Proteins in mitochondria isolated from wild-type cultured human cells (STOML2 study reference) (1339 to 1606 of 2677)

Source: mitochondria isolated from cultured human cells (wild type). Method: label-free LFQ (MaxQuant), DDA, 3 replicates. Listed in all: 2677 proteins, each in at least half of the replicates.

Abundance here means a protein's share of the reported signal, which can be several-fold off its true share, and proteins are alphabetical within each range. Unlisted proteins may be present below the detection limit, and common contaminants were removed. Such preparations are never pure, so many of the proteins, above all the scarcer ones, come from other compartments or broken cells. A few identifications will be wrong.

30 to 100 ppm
  AARS1	known location: cytoplasm and nucleus
  ABCB7	known location: mitochondrion
  ABI1	known location: cytoplasm and nucleus
  ACAA1	known location: peroxisome
  ACIN1	known location: nucleus and nucleoplasm
  ACTL6A	known location: nucleus
  ACTR2	known location: cytoplasm and cytoskeleton
  ADSL
  AGFG1	known location: nucleus and cytoplasmic vesicle
  AGPAT5	known location: endoplasmic reticulum and nucleus
  AIMP1	known location: nucleus and cytoplasm
  AKAP12	known location: cytoplasm and cell cortex
  ALDOC
  ANK3	known location: cytoplasm and cytoskeleton
  ANO6	known location: cell membrane
  ANXA11	known location: cytoplasm and melanosome
  AP1B1	known location: Golgi and cytoplasmic vesicle
  API5	known location: nucleus and cytoplasm
  APOOL	known location: mitochondrion
  APRT	known location: cytoplasm
  ARHGDIA	known location: cytoplasm
  ARHGEF2	known location: cytoplasm and cytoskeleton
  ARL6IP5	known location: endoplasmic reticulum and cell membrane
  ARMC1	known location: cytoplasm and mitochondrion
  ARPC2	known location: cytoplasm and cytoskeleton
  ASNS
  ASPH	known location: endoplasmic reticulum and sarcoplasmic reticulum membrane
  ATP11C	known location: cell membrane and endoplasmic reticulum
  ATXN10	known location: cytoplasm and perinuclear region
  BAIAP2	known location: cytoplasm and membrane
  BAIAP2L1	known location: cytoplasm and cytoskeleton
  BAK1	known location: mitochondrion
  BCKDHB	known location: mitochondrion
  BCLAF1	known location: cytoplasm and nucleus
  BET1	known location: endoplasmic reticulum and Golgi
  BOLA2	known location: cytoplasm and nucleus
  BPNT2	known location: Golgi
  C8orf82
  CADM4	known location: membrane
  CAPZA2
  CASP7	known location: cytoplasm and cytosol
  CBR1	known location: cytoplasm
  CCDC124	known location: cytoplasm and cytoskeleton
  CCDC134	known location: endoplasmic reticulum and secreted
  CD276	known location: membrane
  CD2AP	known location: cytoplasm and cytoskeleton
  CDKAL1	known location: endoplasmic reticulum
  CLPTM1	known location: membrane
  CLTA	known location: cytoplasmic vesicle membrane and membrane
  CMC1	known location: mitochondrion
  CNNM3	known location: cell membrane
  CNPY3	known location: endoplasmic reticulum
  CNTN1	known location: cell membrane
  COPA	known location: cytoplasm and Golgi
  COQ3	known location: mitochondrion
  COQ6	known location: mitochondrion and Golgi
  COX11	known location: mitochondrion
  CSRP2	known location: nucleus
  CXADR	known location: cell membrane and basolateral cell membrane
  DCAKD
  DCTN1	known location: cytoplasm and cytoskeleton
  DDX39A	known location: nucleus and cytoplasm
  DHCR24	known location: endoplasmic reticulum and Golgi
  DHODH	known location: mitochondrion
  DHRS7	known location: endoplasmic reticulum
  DNAJA1	known location: membrane and cytoplasm
  DNAJA2	known location: membrane
  DOCK7	known location: cell projection and axon
  DPM1	known location: endoplasmic reticulum
  DRG1	known location: nucleus and cytoplasm
  DSTN
  DTNA	known location: cytoplasm and synapse
  DYNC1LI2	known location: cytoplasm and cytoskeleton
  DYNLL1	known location: cytoplasm and cytoskeleton
  ECHDC1	known location: cytoplasm and cytosol
  EEF1E1	known location: cytoplasm and cytosol
  EHD1	known location: recycling endosome membrane and early endosome membrane
  EIF1	known location: cytoplasm
  EIF1AX/EIF1AY	known location: cytoplasm
  EIF2S1	known location: cytoplasm and stress granule
  EIF3D	known location: cytoplasm
  EIF3L	known location: cytoplasm
  EIF3M	known location: cytoplasm
  EIF4E	known location: cytoplasm and p-body
  EIF4H	known location: cytoplasm and perinuclear region
  EIF5B	known location: cytoplasm
  ELOB	known location: nucleus
  ELOC	known location: nucleus
  EMC2	known location: endoplasmic reticulum
  EMC3	known location: endoplasmic reticulum
  EMC4	known location: endoplasmic reticulum
  EMC7	known location: endoplasmic reticulum
  EPPK1	known location: cytoplasm and cytoskeleton
  ERAL1	known location: mitochondrion
  ERBIN	known location: cell junction and hemidesmosome
  ETHE1	known location: cytoplasm and nucleus
  FARSA	known location: cytoplasm
  FDX1	known location: mitochondrion
  FKBP2	known location: endoplasmic reticulum
  FUNDC2	known location: mitochondrion and nucleus
  FXR2	known location: cytoplasm and cytoplasmic ribonucleoprotein granule
  GATC	known location: mitochondrion
  GM2A	known location: lysosome
  GOLGA5	known location: Golgi
  GOLIM4	known location: Golgi and endosome membrane
  GPC4	known location: cell membrane and secreted
  GRB2	known location: nucleus and cytoplasm
  GRHPR
  GRN	known location: secreted and lysosome
  GTPBP3	known location: mitochondrion and cytoplasm
  HACL1	known location: peroxisome
  HDAC1	known location: nucleus
  HDGF	known location: nucleus and cytoplasm
  HINT3	known location: cytoplasm and nucleus
  HIP1R	known location: cytoplasm and perinuclear region
  HNRNPUL1	known location: nucleus
  HPRT1	known location: cytoplasm
  IGF1R	known location: cell membrane
  IGF2BP3	known location: nucleus and cytoplasm
  IGF2R	known location: Golgi and endosome membrane
  ILK	known location: cell junction and focal adhesion
  INSR	known location: cell membrane and late endosome
  ITPR2	known location: endoplasmic reticulum and cytoplasmic vesicle
  KGD4	known location: mitochondrion
  KIAA2013	known location: membrane
  KIF4A	known location: nucleus and cytoplasm
  KYAT3
  LIN7A	known location: cell membrane and basolateral cell membrane
  LNPK	known location: endoplasmic reticulum
  LTA4H	known location: cytoplasm
  LYN	known location: cell membrane and nucleus
  LYRM4	known location: mitochondrion and nucleus
  MALSU1	known location: mitochondrion
  MAP1B	known location: cytoplasm and cytoskeleton
  MAP2K1	known location: cytoplasm and cytoskeleton
  MAPK1	known location: cytoplasm and cytoskeleton
  MARCHF5	known location: mitochondrion and endoplasmic reticulum
  MCCC1	known location: mitochondrion
  MCM3	known location: nucleus and chromosome
  MDC1	known location: nucleus and chromosome
  MESD	known location: endoplasmic reticulum
  METTL17	known location: mitochondrion
  MOSPD2	known location: endoplasmic reticulum
  MOV10	known location: cytoplasm and p-body
  MPDU1	known location: membrane
  MPP2	known location: cytoplasm and cytoskeleton
  MPRIP	known location: cytoplasm and cytoskeleton
  MRPL20	known location: mitochondrion
  MRPL32	known location: mitochondrion
  MSH2	known location: nucleus and chromosome
  MT-ND1	known location: mitochondrion
  MT-ND5	known location: mitochondrion
  MTA1	known location: nucleus and cytoplasm
  MTARC2	known location: mitochondrion and peroxisome
  MTIF2	known location: mitochondrion
  MYO19	known location: mitochondrion and cytoplasm
  NAPA	known location: cell membrane
  NCAPD2	known location: nucleus and cytoplasm
  NCR3LG1	known location: cell membrane
  NDC1	known location: nucleus and nuclear pore complex
  NDUFA11	known location: mitochondrion
  NDUFC1	known location: mitochondrion
  NHERF2	known location: endomembrane system and nucleus
  NOLC1	known location: nucleus and nucleolus
  NOTCH2	known location: cell membrane and nucleus
  NUCB1	known location: Golgi and cytoplasm
  NUMA1	known location: nucleus and nucleoplasm
  NUP107	known location: nucleus and nuclear pore complex
  NUP88	known location: nucleus and nuclear pore complex
  OXNAD1
  PAK4	known location: cytoplasm
  PDAP1
  PI4K2A	known location: Golgi and membrane raft
  PIN1	known location: nucleus and cytoplasm
  PIN4	known location: nucleus and nucleolus
  PISD	known location: mitochondrion and cytoplasm
  PNKD	known location: cell membrane and mitochondrion
  PPP5C	known location: nucleus and cytoplasm
  PRKAR2A	known location: cytoplasm and cell membrane
  PRPF19	known location: nucleus and nucleoplasm
  PSAT1
  PSPC1	known location: nucleus and nucleolus
  PTGR3	known location: peroxisome
  PTP4A2/PTP4A1	known location: cell membrane and early endosome
  PVR	known location: cell membrane and secreted
  QSOX2	known location: membrane and secreted
  RAB11FIP1	known location: recycling endosome and cytoplasmic vesicle
  RAB18	known location: endoplasmic reticulum and Golgi
  RAB23	known location: cell membrane and cytoplasm
  RAB4A	known location: membrane and cytoplasm
  RAB5A	known location: cell membrane and early endosome membrane
  RAB5B	known location: cell membrane and early endosome membrane
  RAP1A	known location: cell membrane and cytoplasm
  RARS2	known location: mitochondrion
  RBM39	known location: nucleus
  RBM4/RBM4B	known location: nucleus and nucleolus
  RCC1L	known location: mitochondrion
  RFC2	known location: nucleus
  RHOB	known location: late endosome membrane and cell membrane
  RHOG	known location: cell membrane
  RMDN1	known location: cytoplasm and cytoskeleton
  ROCK2	known location: cytoplasm and cell membrane
  RPA1	known location: nucleus and pml body
  RPL36AL/RPL36A	known location: cytoplasm
  RSL1D1	known location: nucleus and nucleolus
  RTN4IP1	known location: mitochondrion
  RTRAF	known location: nucleus and cytoplasm
  SAP18	known location: nucleus and cytoplasm
  SAR1A	known location: endoplasmic reticulum and Golgi
  SARM1	known location: cytoplasm and cell projection
  SARNP	known location: nucleus
  SDCBP	known location: cell junction and focal adhesion
  SDR39U1
  SEC11A	known location: endoplasmic reticulum
  SEC23B	known location: cytoplasmic vesicle and copii-coated vesicle membrane
  SEC24C	known location: cytoplasmic vesicle and copii-coated vesicle membrane
  SGSH	known location: lysosome
  SLC1A3	known location: cell membrane
  SLC25A15	known location: mitochondrion
  SLC27A2	known location: endoplasmic reticulum and peroxisome
  SLC29A1	known location: basolateral cell membrane and apical cell membrane
  SLC39A10	known location: cell membrane and apical cell membrane
  SLC39A6	known location: cell membrane and cell projection
  SLC6A15	known location: membrane
  SLC7A2	known location: cell membrane
  SLK	known location: cytoplasm
  SNRPA1	known location: nucleus
  SNRPD3	known location: cytoplasm and cytosol
  SNX3	known location: early endosome and cytoplasmic vesicle
  SNX5	known location: endosome and early endosome
  SORD	known location: mitochondrion and cell projection
  SRP9	known location: cytoplasm
  SRPK1	known location: cytoplasm and nucleus
  SRSF7	known location: nucleus and cytoplasm
  STMN1	known location: cytoplasm and cytoskeleton
  STX8	known location: membrane
  SYPL1	known location: cytoplasmic vesicle membrane and melanosome
  TBCB	known location: cytoplasm and cytoskeleton
  TDRKH	known location: cytoplasm and mitochondrion
  TFB2M	known location: mitochondrion
  THEM6	known location: secreted
  TIMM23/TIMM23B	known location: mitochondrion
  TMA7
  TMCO1	known location: endoplasmic reticulum and Golgi
  TMEM106B	known location: late endosome membrane and lysosome
  TMEM109	known location: nucleus and endoplasmic reticulum
  TMEM192	known location: lysosome and late endosome
  TMEM214	known location: endoplasmic reticulum
  TMEM30A	known location: membrane and cell membrane
  TMEM70	known location: mitochondrion
  TMT1A	known location: lipid droplet and endoplasmic reticulum
  TNPO3	known location: nucleus and cytoplasm
  TPR	known location: nucleus and nuclear pore complex
  TRA2B	known location: nucleus
  TRMU	known location: mitochondrion
  TUBB2B	known location: cytoplasm and cytoskeleton
  TUBG1/TUBG2	known location: cytoplasm and cytoskeleton
  UBAP2L	known location: nucleus and chromosome
  UHRF1	known location: nucleus
  UPF1	known location: cytoplasm and p-body
  VBP1	known location: cytoplasm and nucleus
  VMA21	known location: endoplasmic reticulum and cytoplasmic vesicle
  VPS35	known location: cytoplasm and membrane
  XRCC1	known location: nucleus and chromosome
  YBEY	known location: nucleus
  ZFP30/ZNF829/ZNF461/…	known location: nucleus
  ZNF431/ZNF714/ZNF679/…	known location: nucleus
  ZNF711	known location: nucleus